Proteome of mock-infected cultured mouse cerebral cortex neurons (1 to 487 of 4870)

Neurons from mouse cerebral cortex were grown in culture and exposed to a virus-free mock inoculum, as the uninfected reference for a West Nile virus infection study. West Nile virus is a mosquito-borne flavivirus that can infect neurons and cause encephalitis.

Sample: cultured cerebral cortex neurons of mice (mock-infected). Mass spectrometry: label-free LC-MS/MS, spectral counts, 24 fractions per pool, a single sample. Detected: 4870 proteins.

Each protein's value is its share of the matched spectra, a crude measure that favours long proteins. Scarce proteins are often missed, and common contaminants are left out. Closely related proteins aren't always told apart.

Gene name,Name,Amount (%)
Actb/Actg1,"Actin, cytoplasmic 1",1.8
Tuba1a,Tubulin alpha-1A chain,1.6
Tubb2b,Tubulin beta-2B chain,1
Map1b,Microtubule-associated protein 1B,0.69
Dync1h1,Cytoplasmic dynein 1 heavy chain 1,0.63
Tubb5,Tubulin beta-5 chain,0.56
Gapdh,Glyceraldehyde-3-phosphate dehydrogenase,0.56
Eef1a1,Elongation factor 1-alpha 1,0.54
Uba1,Ubiquitin-like modifier-activating enzyme 1,0.47
Dpysl3,Dihydropyrimidinase-related protein 3,0.47
Hspd1,"60 kDa heat shock protein, mitochondrial",0.42
Hsp90ab1,Heat shock protein HSP 90-beta,0.41
H2bc3/H2bc4/H2bc7/…,Histone H2B type 1-B,0.41
Dpysl2,Dihydropyrimidinase-related protein 2,0.4
Tubb2a/Tubb2b,Tubulin beta-2A chain,0.4
H4c1,Histone H4,0.39
Eef2,Elongation factor 2,0.39
Crmp1,Dihydropyrimidinase-related protein 1,0.38
Hspa8,Heat shock cognate 71 kDa protein,0.38
Myh10,Myosin-10,0.37
Ckb,Creatine kinase B-type,0.37
Atp5f1b,"ATP synthase F(1) complex catalytic subunit beta, mitochondrial",0.37
Map2,Microtubule-associated protein 2,0.35
Vcp,Transitional endoplasmic reticulum ATPase,0.34
Cltc,Clathrin heavy chain 1,0.33
Hnrnpa1,Heterogeneous nuclear ribonucleoprotein A1,0.33
Pkm,Pyruvate kinase PKM,0.33
Tubb4b,Tubulin beta-4B chain,0.32
Tubb3,Tubulin beta-3 chain,0.32
Hnrnpa2b1,Heterogeneous nuclear ribonucleoproteins A2/B1,0.3
Ywhae,14-3-3 protein epsilon,0.3
Sptan1,"Spectrin alpha chain, non-erythrocytic 1",0.28
Cct2,T-complex protein 1 subunit beta,0.28
Macf1,"Microtubule-actin cross-linking factor 1, isoforms 1/2/3/4",0.27
Atp5f1a,"ATP synthase F(1) complex subunit alpha, mitochondrial",0.27
Hnrnpu,Heterogeneous nuclear ribonucleoprotein U,0.26
Ywhaz,14-3-3 protein zeta/delta,0.26
Hsp90aa1,Heat shock protein HSP 90-alpha,0.26
Fasn,Fatty acid synthase,0.26
Ppia,Peptidyl-prolyl cis-trans isomerase A,0.25
Eno1,Alpha-enolase,0.24
Hist1h2af/H2ac12/H2ac15/…,Histone H2A type 1-F,0.24
Hnrnpk,Heterogeneous nuclear ribonucleoprotein K,0.23
Hsp90b1,Endoplasmin,0.23
Rtn4,Reticulon-4,0.23
Matr3,Matrin-3,0.22
Vim,Vimentin,0.22
Uchl1,Ubiquitin carboxyl-terminal hydrolase isozyme L1,0.22
Cct7,T-complex protein 1 subunit eta,0.21
Lmnb1,Lamin-B1,0.21
Fscn1,Fascin,0.21
Hnrnpa0,Heterogeneous nuclear ribonucleoprotein A0,0.21
Hnrnph1/Hnrnph2,Heterogeneous nuclear ribonucleoprotein H,0.21
Idh1,Isocitrate dehydrogenase [NADP] cytoplasmic,0.2
Dpysl5,Dihydropyrimidinase-related protein 5,0.2
Hnrnpa3,Heterogeneous nuclear ribonucleoprotein A3,0.2
Cfl1,Cofilin-1,0.2
Fabp7,"Fatty acid-binding protein, brain",0.19
Nono,Non-POU domain-containing octamer-binding protein,0.19
Tkt,Transketolase,0.19
Sfpq,"Splicing factor, proline- and glutamine-rich",0.18
Ncam1,Neural cell adhesion molecule 1,0.17
Gnb1,Guanine nucleotide-binding protein G(I)/G(S)/G(T) subunit beta-1,0.17
Dhx9,ATP-dependent RNA helicase A,0.17
Gdi1,Rab GDP dissociation inhibitor alpha,0.17
Vdac1,Non-selective voltage-gated ion channel VDAC1,0.16
Hnrnpm,Heterogeneous nuclear ribonucleoprotein M,0.16
Cct4,T-complex protein 1 subunit delta,0.16
Dclk1,Serine/threonine-protein kinase DCLK1,0.16
Cct6a,T-complex protein 1 subunit zeta,0.16
Cct8,T-complex protein 1 subunit theta,0.15
Hmgcs1,"Hydroxymethylglutaryl-CoA synthase, cytoplasmic",0.15
Hspa4,Heat shock 70 kDa protein 4,0.15
Aco2,"Aconitate hydratase, mitochondrial",0.15
Acat1,"Acetyl-CoA acetyltransferase, mitochondrial",0.15
Actg1,"Actin, cytoplasmic 2",0.15
Dcx,Neuronal migration protein doublecortin,0.15
Sptbn1,"Spectrin beta chain, non-erythrocytic 1",0.14
Uqcrc1,"Cytochrome b-c1 complex subunit 1, mitochondrial",0.14
Hnrnpl,Heterogeneous nuclear ribonucleoprotein L,0.14
Cct5,T-complex protein 1 subunit epsilon,0.14
Tcp1,T-complex protein 1 subunit alpha,0.14
Ncl,Nucleolin,0.14
Oxct1,"Succinyl-CoA:3-ketoacid coenzyme A transferase 1, mitochondrial",0.14
Mdh2,"Malate dehydrogenase, mitochondrial",0.14
Tpt1,Translationally-controlled tumor protein,0.14
Acat2,"Acetyl-CoA acetyltransferase, cytosolic",0.14
Dbn1,Drebrin,0.13
Aldoa,Fructose-bisphosphate aldolase A,0.13
Dctn1,Dynactin subunit 1,0.13
Prdx2,Peroxiredoxin-2,0.13
Atp1a3,Sodium/potassium-transporting ATPase subunit alpha-3,0.13
Pdia3,Protein disulfide-isomerase A3,0.13
Calr,Calreticulin,0.13
Eif4a1,Eukaryotic initiation factor 4A-I,0.13
Cct3,T-complex protein 1 subunit gamma,0.13
Top2b,DNA topoisomerase 2-beta,0.12
Ywhag,14-3-3 protein gamma,0.12
Tpi1,Triosephosphate isomerase,0.12
Ywhaq,14-3-3 protein theta,0.12
Ppp2r1a,Serine/threonine-protein phosphatase 2A 65 kDa regulatory subunit A alpha isoform,0.12
Hnrnpd,Heterogeneous nuclear ribonucleoprotein D0,0.12
Trim28,Transcription intermediary factor 1-beta,0.12
P4hb,Protein disulfide-isomerase,0.12
Lrpprc,"Leucine-rich PPR motif-containing protein, mitochondrial",0.12
Gdi2,Rab GDP dissociation inhibitor beta,0.12
Ybx1/Ybx2/Ybx3,Y-box-binding protein 1,0.12
Fabp5,Fatty acid-binding protein 5,0.12
Kif5c,Kinesin heavy chain isoform 5C,0.12
Prpf8,Pre-mRNA-processing-splicing factor 8,0.12
Map4,Microtubule-associated protein 4,0.12
Npm1,Nucleophosmin,0.11
Tubb4a,Tubulin beta-4A chain,0.11
Pgk1,Phosphoglycerate kinase 1,0.11
Aldoc,Fructose-bisphosphate aldolase C,0.11
Syncrip,Heterogeneous nuclear ribonucleoprotein Q,0.11
Hmgb1,High mobility group protein B1,0.11
Stxbp1,Syntaxin-binding protein 1,0.11
Atp6v1a,V-type proton ATPase catalytic subunit A,0.11
Rpl9,Large ribosomal subunit protein uL6,0.11
Mapt,Microtubule-associated protein tau,0.11
Nbea,Neurobeachin,0.11
Pa2g4,Proliferation-associated protein 2G4,0.11
Snrnp200,U5 small nuclear ribonucleoprotein 200 kDa helicase,0.11
Rps7,Small ribosomal subunit protein eS7,0.11
Nasp,Nuclear autoantigenic sperm protein,0.11
Ddx5,Probable ATP-dependent RNA helicase DDX5,0.1
Cep170,Centrosomal protein of 170 kDa,0.1
Myo5a,Unconventional myosin-Va,0.1
Usp5,Ubiquitin carboxyl-terminal hydrolase 5,0.1
Ipo5,Importin-5,0.099
Atp6v1b2,"V-type proton ATPase subunit B, brain isoform",0.099
Psmd2,26S proteasome non-ATPase regulatory subunit 2,0.099
Psmd1,26S proteasome non-ATPase regulatory subunit 1,0.098
Flna,Filamin-A,0.098
Eprs1,Bifunctional glutamate/proline--tRNA ligase,0.096
Stmn1,Stathmin,0.095
Huwe1,E3 ubiquitin-protein ligase HUWE1,0.095
Tpr,Nucleoprotein TPR,0.094
Acly,ATP-citrate synthase,0.094
Eif3a,Eukaryotic translation initiation factor 3 subunit A,0.094
H3c2/H3-3a/H3-5,Histone H3.2,0.094
Prkar2b,cAMP-dependent protein kinase type II-beta regulatory subunit,0.094
Canx,Calnexin,0.094
Otub1,Ubiquitin thioesterase OTUB1,0.093
Rps3a,Small ribosomal subunit protein eS1,0.093
Ap2b1,AP-2 complex subunit beta,0.093
Prpf19,Pre-mRNA-processing factor 19,0.093
Hnrnpf,Heterogeneous nuclear ribonucleoprotein F,0.092
Chd4,Chromodomain-helicase-DNA-binding protein 4,0.092
Syne2,Nesprin-2,0.091
Lrp1,Prolow-density lipoprotein receptor-related protein 1,0.091
Cand1,Cullin-associated NEDD8-dissociated protein 1,0.09
Psip1,PC4 and SFRS1-interacting protein,0.09
Hyou1,Hypoxia up-regulated protein 1,0.09
Myh9,Myosin-9,0.09
Ubr4,E3 ubiquitin-protein ligase UBR4,0.089
Akap9,A-kinase anchor protein 9,0.088
Sf3b1,Splicing factor 3B subunit 1,0.088
Coro1c,Coronin-1C,0.088
Hsph1,Heat shock protein 105 kDa,0.087
Hk1,Hexokinase-1,0.087
Gap43,Neuromodulin,0.087
Myef2,Myelin expression factor 2,0.087
Ank2,Ankyrin-2,0.087
Copa,Coatomer subunit alpha,0.085
Rpl4,Large ribosomal subunit protein uL4,0.085
Atp2a2,Sarcoplasmic/endoplasmic reticulum calcium ATPase 2,0.085
Rps27a,Ubiquitin-ribosomal protein eS31 fusion protein,0.085
Lars1,"Leucine--tRNA ligase, cytoplasmic",0.084
Ilf3,Interleukin enhancer-binding factor 3,0.083
Sars1,"Serine--tRNA ligase, cytoplasmic",0.083
Eftud2,116 kDa U5 small nuclear ribonucleoprotein component,0.083
Pfn1,Profilin-1,0.082
Tardbp,TAR DNA-binding protein 43,0.082
Fus,RNA-binding protein FUS,0.082
Glg1,Golgi apparatus protein 1,0.082
Psmc3,26S proteasome regulatory subunit 6A,0.082
Tp53bp1,TP53-binding protein 1,0.082
Ckap5,Cytoskeleton-associated protein 5,0.081
Slc25a5,ADP/ATP translocase 2,0.08
Ywhab,14-3-3 protein beta/alpha,0.079
Srsf1,Serine/arginine-rich splicing factor 1,0.079
Pcbp1,Poly(rC)-binding protein 1,0.079
Rpl3,Large ribosomal subunit protein uL3,0.079
Fkbp4,Peptidyl-prolyl cis-trans isomerase FKBP4,0.078
Ilf2,Interleukin enhancer-binding factor 2,0.078
Hnrnpab,Heterogeneous nuclear ribonucleoprotein A/B,0.078
Rps3,Small ribosomal subunit protein uS3,0.078
Ddx39b,Spliceosome RNA helicase Ddx39b,0.078
Psmb4,Proteasome subunit beta type-4,0.077
Ppp2ca,Serine/threonine-protein phosphatase 2A catalytic subunit alpha isoform,0.077
Uba52/Rps27a/Ubb/…,Ubiquitin-ribosomal protein eL40 fusion protein,0.077
Ktn1,Kinectin,0.077
Pabpc1,Polyadenylate-binding protein 1,0.077
Mybbp1a,Myb-binding protein 1A,0.076
Nes,Nestin,0.076
Stip1,Stress-induced-phosphoprotein 1,0.076
Nop58,Nucleolar protein 58,0.076
Ptbp2,Polypyrimidine tract-binding protein 2,0.076
Gnao1,Guanine nucleotide-binding protein G(o) subunit alpha,0.075
Ywhah,14-3-3 protein eta,0.075
Npepps,Puromycin-sensitive aminopeptidase,0.074
Rps4x,Small ribosomal subunit protein eS4,0.074
Pcbp2,Poly(rC)-binding protein 2,0.073
Aldh1l1,Cytosolic 10-formyltetrahydrofolate dehydrogenase,0.073
Rps23,Small ribosomal subunit protein uS12,0.071
Psmc1,26S proteasome regulatory subunit 4,0.071
Khsrp,Far upstream element-binding protein 2,0.071
Fdps,Farnesyl pyrophosphate synthase,0.07
Kpnb1,Importin subunit beta-1,0.07
Pdia4,Protein disulfide-isomerase A4,0.07
Eif5a,Eukaryotic translation initiation factor 5A-1,0.07
Pgam1,Phosphoglycerate mutase 1,0.07
Atp5pd,"ATP synthase peripheral stalk subunit d, mitochondrial",0.07
Psma6,Proteasome subunit alpha type-6,0.069
Epb41l1,Band 4.1-like protein 1,0.069
Pdia6,Protein disulfide-isomerase A6,0.069
Cap1,Adenylyl cyclase-associated protein 1,0.069
Fubp1,Far upstream element-binding protein 1,0.069
Hnrnpul2,Heterogeneous nuclear ribonucleoprotein U-like protein 2,0.069
Slc25a4,ADP/ATP translocase 1,0.068
Clasp1,CLIP-associating protein 1,0.068
Aars1,"Alanine--tRNA ligase, cytoplasmic",0.068
Rab1a,Ras-related protein Rab-1A,0.067
Psmd14,26S proteasome non-ATPase regulatory subunit 14,0.067
Psma2,Proteasome subunit alpha type-2,0.067
Psmc4,26S proteasome regulatory subunit 6B,0.067
Cirbp,Cold-inducible RNA-binding protein,0.067
Fh,"Fumarate hydratase, mitochondrial",0.067
Actc1/Acta1,"Actin, alpha cardiac muscle 1",0.066
Bdh1,"D-beta-hydroxybutyrate dehydrogenase, mitochondrial",0.066
Ddx17,Probable ATP-dependent RNA helicase DDX17,0.066
Lamc1,Laminin subunit gamma-1,0.066
Nap1l4,Nucleosome assembly protein 1-like 4,0.065
Hnrnpc,Heterogeneous nuclear ribonucleoproteins C1/C2,0.065
Myo18a,Unconventional myosin-XVIIIa,0.065
Usp9x,Ubiquitin carboxyl-terminal hydrolase 9X,0.065
Trio,Triple functional domain protein,0.065
Got2,"Aspartate aminotransferase, mitochondrial",0.065
H1-2,Histone H1.2,0.064
Gmps,GMP synthase [glutamine-hydrolyzing],0.064
Ddx1,ATP-dependent RNA helicase DDX1,0.063
Psmc6,26S proteasome regulatory subunit 10B,0.063
Ndufs1,"NADH-ubiquinone oxidoreductase 75 kDa subunit, mitochondrial",0.063
Actr3,Actin-related protein 3,0.063
Ccar2,Cell cycle and apoptosis regulator protein 2,0.063
Eif4a3,Eukaryotic initiation factor 4A-III,0.063
Rpl5,Large ribosomal subunit protein uL18,0.063
Dctn2,Dynactin subunit 2,0.062
Caprin1,Caprin-1,0.062
Ogdh,2-oxoglutarate dehydrogenase complex component E1,0.062
Acta2/Actc1/Actg2,"Actin, aortic smooth muscle",0.062
Rdx,Radixin,0.061
Lonp1,"Lon protease homolog, mitochondrial",0.061
Dnm1l,Dynamin-1-like protein,0.061
Psmd3,26S proteasome non-ATPase regulatory subunit 3,0.061
Dhx15,ATP-dependent RNA helicase DHX15,0.061
Smc1a,Structural maintenance of chromosomes protein 1A,0.061
Psma5,Proteasome subunit alpha type-5,0.061
Sf3b3,Splicing factor 3B subunit 3,0.061
Snd1,Staphylococcal nuclease domain-containing protein 1,0.061
Mdh1,"Malate dehydrogenase, cytoplasmic",0.061
Ap2a2,AP-2 complex subunit alpha-2,0.061
Dnaja1,DnaJ homolog subfamily A member 1,0.061
Actn4,Alpha-actinin-4,0.061
Hnrnph2,Heterogeneous nuclear ribonucleoprotein H2,0.061
Rbmx/Rbmxl1,"RNA-binding motif protein, X chromosome",0.061
Psmc5,26S proteasome regulatory subunit 8,0.06
Camk2b,Calcium/calmodulin-dependent protein kinase type II subunit beta,0.06
Ddx3x,ATP-dependent RNA helicase DDX3X,0.06
Ctnna2,Catenin alpha-2,0.06
Ppp1ca,Serine/threonine-protein phosphatase PP1-alpha catalytic subunit,0.06
Acaca,Acetyl-CoA carboxylase 1,0.06
Top1,DNA topoisomerase 1,0.06
Ap1b1,AP-1 complex subunit beta-1,0.06
Basp1,Brain acid soluble protein 1,0.059
Pygb,"Glycogen phosphorylase, brain form",0.059
Hmgn2,Non-histone chromosomal protein HMG-17,0.059
Uba2,SUMO-activating enzyme subunit 2,0.059
Eif4g1,Eukaryotic translation initiation factor 4 gamma 1,0.059
Api5,Apoptosis inhibitor 5,0.058
Nme1,Nucleoside diphosphate kinase A,0.058
Vdac2,Non-selective voltage-gated ion channel VDAC2,0.058
Csde1,Cold shock domain-containing protein E1,0.058
Atp5f1d,"ATP synthase F(1) complex subunit delta, mitochondrial",0.057
Cs,"Citrate synthase, mitochondrial",0.057
Clip2,CAP-Gly domain-containing linker protein 2,0.057
Macroh2a2,Core histone macro-H2A.2,0.057
Atxn10,Ataxin-10,0.057
Atp5po,"ATP synthase peripheral stalk subunit OSCP, mitochondrial",0.057
Kif5b,Kinesin-1 heavy chain,0.057
Iars1,"Isoleucine--tRNA ligase, cytoplasmic",0.057
Rtcb,RNA-splicing ligase RtcB homolog,0.056
Rps2,Small ribosomal subunit protein uS5,0.056
Phgdh,D-3-phosphoglycerate dehydrogenase,0.056
Atic,Bifunctional purine biosynthesis protein ATIC,0.055
Atrx,Transcriptional regulator ATRX,0.055
Eef1g,Elongation factor 1-gamma,0.055
Celf2,CUGBP Elav-like family member 2,0.055
Dync1li1,Cytoplasmic dynein 1 light intermediate chain 1,0.055
Wdr1,WD repeat-containing protein 1,0.055
Vars1,Valine--tRNA ligase,0.055
Tufm,"Elongation factor Tu, mitochondrial",0.055
Skp1,S-phase kinase-associated protein 1,0.054
Dync1i2,Cytoplasmic dynein 1 intermediate chain 2,0.054
Idh3a,"Isocitrate dehydrogenase [NAD] subunit alpha, mitochondrial",0.054
Copb1,Coatomer subunit beta,0.054
Clasp2,CLIP-associating protein 2,0.054
Dclk2,Serine/threonine-protein kinase DCLK2,0.054
Upf1,Regulator of nonsense transcripts 1,0.054
Psmc2,26S proteasome regulatory subunit 7,0.054
Smc3,Structural maintenance of chromosomes protein 3,0.054
Kif1a,Kinesin-like protein KIF1A,0.054
Nap1l1,Nucleosome assembly protein 1-like 1,0.054
Ap2a1,AP-2 complex subunit alpha-1,0.053
Pebp1,Phosphatidylethanolamine-binding protein 1,0.053
Yars1,"Tyrosine--tRNA ligase, cytoplasmic",0.053
Tmpo,"Lamina-associated polypeptide 2, isoforms beta/delta/epsilon/gamma",0.053
Prrc2c,Protein PRRC2C,0.053
Trap1,"Heat shock protein 75 kDa, mitochondrial",0.053
Rpl23,Large ribosomal subunit protein uL14,0.053
Erp29,Endoplasmic reticulum resident protein 29,0.053
Ddb1,DNA damage-binding protein 1,0.053
Sec31a,Protein transport protein Sec31A,0.053
Uggt1,UDP-glucose:glycoprotein glucosyltransferase 1,0.052
Add1,Alpha-adducin,0.052
Asns,Asparagine synthetase [glutamine-hydrolyzing],0.052
Rps15,Small ribosomal subunit protein uS19,0.052
Kif21b,Kinesin-like protein KIF21B,0.052
Psma1,Proteasome subunit alpha type-1,0.052
Pafah1b1,Platelet-activating factor acetylhydrolase IB subunit beta,0.052
Cndp2,Cytosolic non-specific dipeptidase,0.052
Opa1,"Dynamin-like GTPase OPA1, mitochondrial",0.052
Aldh18a1,Delta-1-pyrroline-5-carboxylate synthase,0.051
Nop56,Nucleolar protein 56,0.051
Pspc1,Paraspeckle component 1,0.051
Srgap2,SLIT-ROBO Rho GTPase-activating protein 2,0.051
Safb/Safb2,Scaffold attachment factor B1,0.051
Vps35,Vacuolar protein sorting-associated protein 35,0.051
Pdha1,"Pyruvate dehydrogenase E1 component subunit alpha, somatic form, mitochondrial",0.051
Add2,Beta-adducin,0.051
Tln1,Talin-1,0.051
Tpp2,Tripeptidyl-peptidase 2,0.051
Psma4,Proteasome subunit alpha type-4,0.051
Gpi,Glucose-6-phosphate isomerase,0.051
Ruvbl2,RuvB-like 2,0.051
Map1a,Microtubule-associated protein 1A,0.051
Anp32a,Acidic leucine-rich nuclear phosphoprotein 32 family member A,0.051
Rpn1,Dolichyl-diphosphooligosaccharide--protein glycosyltransferase subunit 1,0.051
Lama1,Laminin subunit alpha-1,0.051
Afdn,Afadin,0.051
Glud1,"Glutamate dehydrogenase 1, mitochondrial",0.051
Rpl7,Large ribosomal subunit protein uL30,0.051
Rpsa,Small ribosomal subunit protein uS2,0.05
Flnb,Filamin-B,0.05
Hcfc1,Host cell factor 1,0.05
Mapre1,Microtubule-associated protein RP/EB family member 1,0.05
Xpo1,Exportin-1,0.05
Btf3,Transcription factor BTF3,0.05
Edc4,Enhancer of mRNA-decapping protein 4,0.05
Ccdc88a,Girdin,0.05
Adh5,Alcohol dehydrogenase class-3,0.049
Ssb,Lupus La protein homolog,0.049
Rps8,Small ribosomal subunit protein eS8,0.049
Eif4h,Eukaryotic translation initiation factor 4H,0.049
Atp6v1e1,V-type proton ATPase subunit E 1,0.049
Sae1,SUMO-activating enzyme subunit 1,0.049
Thop1,Thimet oligopeptidase,0.049
Rufy3,Protein RUFY3,0.049
Trim2,Tripartite motif-containing protein 2,0.049
Dars1,"Aspartate--tRNA ligase, cytoplasmic",0.049
Srrm2,Serine/arginine repetitive matrix protein 2,0.049
Ruvbl1,RuvB-like 1,0.049
Idh2,"Isocitrate dehydrogenase [NADP], mitochondrial",0.049
Supt16h,FACT complex subunit SPT16,0.049
Tomm70,Mitochondrial import receptor subunit TOM70,0.049
Cbx1,Chromobox protein homolog 1,0.048
Tagln3,Transgelin-3,0.048
Arid1a,AT-rich interactive domain-containing protein 1A,0.048
Dnmt1,DNA (cytosine-5)-methyltransferase 1,0.048
Gart,Trifunctional purine biosynthetic protein adenosine-3,0.048
Septin7,Septin-7,0.048
Ahcy,Adenosylhomocysteinase,0.048
Macroh2a1,Core histone macro-H2A.1,0.048
Ranbp2,E3 SUMO-protein ligase RanBP2,0.048
Son,Protein SON,0.048
Ctnnb1,Catenin beta-1,0.048
Rps17,Small ribosomal subunit protein eS17,0.047
Arhgap35,Rho GTPase-activating protein 35,0.047
Nckap1,Nck-associated protein 1,0.047
Cnot1,CCR4-NOT transcription complex subunit 1,0.047
Sf1,Splicing factor 1,0.047
Lamb1,Laminin subunit beta-1,0.047
Mif,Macrophage migration inhibitory factor,0.047
Rab7a,Ras-related protein Rab-7a,0.047
Dst,Dystonin,0.047
Eif3b,Eukaryotic translation initiation factor 3 subunit B,0.047
Ezr,Ezrin,0.047
Copg1,Coatomer subunit gamma-1,0.047
Ppid,Peptidyl-prolyl cis-trans isomerase D,0.047
Naa15,"N-alpha-acetyltransferase 15, NatA auxiliary subunit",0.046
Usp7,Ubiquitin carboxyl-terminal hydrolase 7,0.046
Sub1,Activated RNA polymerase II transcriptional coactivator p15,0.046
Nedd4,E3 ubiquitin-protein ligase NEDD4,0.046
Rpl22,Large ribosomal subunit protein eL22,0.046
Eif2s1,Eukaryotic translation initiation factor 2 subunit 1,0.046
Uqcrc2,"Cytochrome b-c1 complex subunit 2, mitochondrial",0.046
Atp6v1h,V-type proton ATPase subunit H,0.046
Ube2v1,Ubiquitin-conjugating enzyme E2 variant 1,0.046
Eif4a2,Eukaryotic initiation factor 4A-II,0.045
Rplp0,Large ribosomal subunit protein uL10,0.045
Msn,Moesin,0.045
Sf3a1,Splicing factor 3A subunit 1,0.045
Rplp2,Large ribosomal subunit protein P2,0.045
Erc1,ELKS/Rab6-interacting/CAST family member 1,0.045
Cat,Catalase,0.045
Bzw1,eIF5-mimic protein 2,0.045
Septin11,Septin-11,0.045
Smarcc2,SWI/SNF complex subunit SMARCC2,0.045
Psmd11,26S proteasome non-ATPase regulatory subunit 11,0.045
Mtcl3,Microtubule cross-linking factor 3,0.045
Baz1b,Tyrosine-protein kinase BAZ1B,0.045
Polr2a,DNA-directed RNA polymerase II subunit RPB1,0.045
Rcn2,Reticulocalbin-2,0.045
Eif4g3,Eukaryotic translation initiation factor 4 gamma 3,0.045
Ddx21,Nucleolar RNA helicase 2,0.045
Arpc1a,Actin-related protein 2/3 complex subunit 1A,0.045
Cdc5l,Cell division cycle 5-like protein,0.045
Prep,Prolyl endopeptidase,0.045
G3bp1,Ras GTPase-activating protein-binding protein 1,0.044
Hadha,"Trifunctional enzyme subunit alpha, mitochondrial",0.044
Dock7,Dedicator of cytokinesis protein 7,0.044
Hnrnpll,Heterogeneous nuclear ribonucleoprotein L-like,0.044
Smchd1,Structural maintenance of chromosomes flexible hinge domain-containing protein 1,0.044
Uqcrfs1,"Cytochrome b-c1 complex subunit Rieske, mitochondrial",0.044
Prdx1,Peroxiredoxin-1,0.044
Tpm3,Tropomyosin alpha-3 chain,0.044
Taldo1,Transaldolase,0.044
Pdhb,"Pyruvate dehydrogenase E1 component subunit beta, mitochondrial",0.044
Ldhb,L-lactate dehydrogenase B chain,0.044
Eif2s2,Eukaryotic translation initiation factor 2 subunit 2,0.044
H1-5,Histone H1.5,0.044
Hdac2,Histone deacetylase 2,0.044
Rars1,"Arginine--tRNA ligase, cytoplasmic",0.044
Eif3d,Eukaryotic translation initiation factor 3 subunit D,0.044
Dpysl4,Dihydropyrimidinase-related protein 4,0.044
Rbm14,RNA-binding protein 14,0.044
Arf1/Arf3,ADP-ribosylation factor 1,0.044
Ganab,Neutral alpha-glucosidase AB,0.044
Dld,"Dihydrolipoyl dehydrogenase, mitochondrial",0.044
Sucla2,"Succinate--CoA ligase [ADP-forming] subunit beta, mitochondrial",0.043
Gprin1,G protein-regulated inducer of neurite outgrowth 1,0.043
Parp1,Poly [ADP-ribose] polymerase 1,0.043
Rplp1,Large ribosomal subunit protein P1,0.043
Ldha,L-lactate dehydrogenase A chain,0.043
Mthfd1,"C-1-tetrahydrofolate synthase, cytoplasmic",0.043
Oat,"Ornithine aminotransferase, mitochondrial",0.043
Esd,S-formylglutathione hydrolase,0.043
Arhgdia,Rho GDP-dissociation inhibitor 1,0.043
Ckap4,Cytoskeleton-associated protein 4,0.043
Acot7,Cytosolic acyl coenzyme A thioester hydrolase,0.043
Plcb1,"1-phosphatidylinositol 4,5-bisphosphate phosphodiesterase beta-1",0.043
Copb2,Coatomer subunit beta',0.042
Dynll2,"Dynein light chain 2, cytoplasmic",0.042
Ap3d1,AP-3 complex subunit delta-1,0.042
Srrt,Serrate RNA effector molecule homolog,0.042
Syn1,Synapsin-1,0.042
Casp3,Caspase-3,0.042
Cyfip2,Cytoplasmic FMR1-interacting protein 2,0.042
Acin1,Apoptotic chromatin condensation inducer in the nucleus,0.042
Strbp,Spermatid perinuclear RNA-binding protein,0.042
Mars1,"Methionine--tRNA ligase, cytoplasmic",0.042
Tfrc,Transferrin receptor protein 1,0.041
Psmd12,26S proteasome non-ATPase regulatory subunit 12,0.041
Nsf,Vesicle-fusing ATPase,0.041
Ppp2r2a,Serine/threonine-protein phosphatase 2A 55 kDa regulatory subunit B alpha isoform,0.041
Park7,Parkinson disease protein 7 homolog,0.041
Kif2a,Kinesin-like protein KIF2A,0.041
Naca,"Nascent polypeptide-associated complex subunit alpha, muscle-specific form",0.041
Uso1,General vesicular transport factor p115,0.041
Ppfia2,Liprin-alpha-2,0.041
Ppm1g,Protein phosphatase 1G,0.041
Xrn2,5'-3' exoribonuclease 2,0.041
Txnrd1,"Thioredoxin reductase 1, cytoplasmic",0.041
Gpsm1,G-protein-signaling modulator 1,0.041
Pak2,Serine/threonine-protein kinase PAK 2,0.041

Cytoskeletal proteins lead the list: cytoplasmic actin, several tubulins including neuron-specific beta-III tubulin (Tubb3), and the microtubule-associated proteins MAP1B and MAP2. The collapsin response mediator proteins Dpysl2, Dpysl3 and Crmp1, which are abundant in growing axons and growth cones, rank highly, as expected for developing neurons in culture. Vimentin is also present, which may reflect immature neurons or some non-neuronal cells in the culture.